## PSMD6 (26S proteasome non-ATPase regulatory subunit 6), Felis catus

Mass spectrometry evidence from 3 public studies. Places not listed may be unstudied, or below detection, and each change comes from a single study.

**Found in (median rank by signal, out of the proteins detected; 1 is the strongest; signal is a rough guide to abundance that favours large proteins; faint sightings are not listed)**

• oocytes — #600 of 3200 (1 study)
• blood serum — #740 of 1600 (1 study)
• skeletal muscle — #1200 of 2100 (1 study)
• connective tissue — #1200 of 1800 (1 study)